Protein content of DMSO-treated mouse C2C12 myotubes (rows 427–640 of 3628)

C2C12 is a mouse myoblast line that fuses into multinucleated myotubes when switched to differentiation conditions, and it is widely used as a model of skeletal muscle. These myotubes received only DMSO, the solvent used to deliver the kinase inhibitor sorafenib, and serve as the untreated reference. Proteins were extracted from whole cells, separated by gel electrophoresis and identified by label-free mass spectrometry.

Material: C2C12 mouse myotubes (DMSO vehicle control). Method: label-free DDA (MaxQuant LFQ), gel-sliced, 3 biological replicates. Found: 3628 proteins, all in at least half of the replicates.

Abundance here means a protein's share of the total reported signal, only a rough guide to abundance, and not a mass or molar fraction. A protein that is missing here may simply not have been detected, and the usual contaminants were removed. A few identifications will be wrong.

- Ergic1; 0.045%
- Arhgef7; 0.045%
- Echs1; 0.045%
- Itga7; 0.045%
- Cbr1; 0.045%
- Actn1; 0.044%
- Bola1; 0.044%
- Snrpb/Snrpn; 0.044%
- Sec22b; 0.044%
- Hnrnph1; 0.044%
- Jup; 0.044%
- Cct4; 0.044%
- Tuba4a; 0.044%
- Tnnc2; 0.043%
- Glud1; 0.043%
- Gdi2; 0.043%
- Mrps21; 0.043%
- Npm1; 0.043%
- Cltc; 0.043%
- Snrpe; 0.043%
- Srl; 0.043%
- Ddx27; 0.042%
- Capza2; 0.042%
- Spcs3; 0.042%
- Ftl1; 0.042%
- Elavl1; 0.042%
- Memo1; 0.042%
- Hprt1; 0.042%
- Rac3/Rac1/Rac2; 0.042%
- Ctsb; 0.042%
- Edf1; 0.041%
- Psmb4; 0.041%
- Fv4; 0.041%
- Smg1; 0.041%
- Cbfb; 0.041%
- Phgdh; 0.041%
- Rab21; 0.041%
- Arl1; 0.04%
- Cops8; 0.04%
- Aif1l; 0.04%
- Hspa9; 0.04%
- Rhoa; 0.04%
- Phpt1; 0.04%
- Ddx5; 0.04%
- Aga; 0.039%
- Psat1; 0.039%
- Aldh2; 0.039%
- Cramp1; 0.039%
- Mrpl23; 0.039%
- Ndufa9; 0.039%
- Sar1a; 0.039%
- Cct2; 0.039%
- Mrpl40; 0.039%
- Mlec; 0.039%
- Polr2h; 0.038%
- Cct8; 0.038%
- Spryd4; 0.038%
- Hadhb; 0.038%
- Coa3; 0.038%
- Ddah2; 0.038%
- Rbm38; 0.037%
- Diablo; 0.037%
- Sacs; 0.037%
- Aprt; 0.037%
- Tomm20; 0.037%
- Chchd3; 0.037%
- Ttc28; 0.037%
- Pnp; 0.036%
- Oat; 0.036%
- Stx16; 0.036%
- Alyref/Alyref2; 0.036%
- Cav3; 0.036%
- Psmc1; 0.036%
- Ndufb6; 0.036%
- Rpl17; 0.036%
- Plbd2; 0.036%
- Cyrib; 0.036%
- Mrps23; 0.036%
- Calr; 0.036%
- Plgrkt; 0.036%
- Ppp2cb/Ppp2ca; 0.036%
- Uba1; 0.036%
- Tsn; 0.035%
- Prps2; 0.035%
- Canx; 0.035%
- Fth1; 0.035%
- Pgam5; 0.035%
- Map1b; 0.035%
- Cisd2; 0.035%
- Gstm2; 0.035%
- Tomm22; 0.034%
- Cops7a; 0.034%
- Pfkm; 0.034%
- Mrps5; 0.034%
- Plaat3; 0.034%
- Mrpl43; 0.034%
- Dars1; 0.034%
- Vps13c; 0.034%
- Ndufb9; 0.034%
- Idh1; 0.034%
- Tnnt2; 0.034%
- Sbds; 0.034%
- Cdk18; 0.034%
- Hnrnpa0; 0.034%
- Sarnp; 0.034%
- Psmc5; 0.034%
- Nras; 0.034%
- Ifitm3; 0.034%
- Tln1; 0.034%
- Cavin1; 0.033%
- Eif4e; 0.033%
- Sar1b; 0.033%
- Tpd52l2; 0.033%
- Lamtor2; 0.033%
- Ube2v1; 0.033%
- Arl2; 0.033%
- Pfdn2; 0.032%
- Txnl1; 0.032%
- Psme3; 0.032%
- Rdh14; 0.032%
- Ankrd1; 0.032%
- Peg3; 0.032%
- Cfap57; 0.032%
- Atp2a1; 0.032%
- Dlat; 0.032%
- Rnh1; 0.032%
- Mdp1; 0.032%
- Pygm; 0.032%
- Wars1; 0.032%
- Eppk1; 0.032%
- Sh3glb1; 0.032%
- Psph; 0.032%
- Grpel1; 0.031%
- Rpl3; 0.031%
- Snu13; 0.031%
- Mybph; 0.031%
- Idh3a; 0.031%
- Pgrmc2; 0.031%
- Pgam2; 0.031%
- Snrpa; 0.031%
- Ptgr1; 0.031%
- Clta; 0.031%
- Rras2; 0.031%
- Pdha1; 0.031%
- Ahsa1; 0.031%
- Hsd17b4; 0.031%
- Csnk2b; 0.031%
- Mcts1; 0.031%
- Pycr3; 0.03%
- Septin7; 0.03%
- Tgfb1i1; 0.03%
- Tsfm; 0.03%
- Nelfa; 0.03%
- Dpysl2; 0.03%
- Ndufb8; 0.03%
- Xpnpep1; 0.03%
- Ppil1; 0.03%
- Skp1; 0.03%
- Ciao2b; 0.03%
- Dtd2; 0.03%
- Cct5; 0.03%
- Cbr2; 0.03%
- Pitpna; 0.029%
- Rhog; 0.029%
- Spr; 0.029%
- Snapin; 0.029%
- Dlst; 0.029%
- Dr1; 0.029%
- Gmfb; 0.029%
- Mrpl14; 0.029%
- Ctsz; 0.029%
- Napa; 0.029%
- Spcs2; 0.029%
- Trim72; 0.029%
- Sars1; 0.029%
- Atp2a2; 0.029%
- Cisd1; 0.029%
- Capg; 0.029%
- Tpm2; 0.029%
- Mrpl21; 0.028%
- Naca; 0.028%
- Rab18; 0.028%
- Ndufb7; 0.028%
- Mesd; 0.028%
- Ykt6; 0.028%
- Rab5a; 0.028%
- Nudt3; 0.028%
- Mrpl4; 0.028%
- Mrps16; 0.028%
- Gpx4; 0.028%
- Epdr1; 0.028%
- Pacsin2; 0.028%
- Cap1; 0.028%
- Cav1; 0.028%
- Cct7; 0.028%
- Nap1l4; 0.028%
- Impa1; 0.028%
- Mrpl13; 0.028%
- Mllt11; 0.027%
- Adi1; 0.027%
- Uqcrc2; 0.027%
- Glipr2; 0.027%
- Cope; 0.027%
- Rab31; 0.027%
- Timm17a; 0.027%
- Atp6v1d; 0.027%
- Timm13; 0.027%
- Pcmt1; 0.027%
- Ctsd; 0.027%
- Ociad1; 0.027%
- Ptges2; 0.027%
- Rbm8a; 0.027%
- Septin11; 0.027%
- Myh11; 0.027%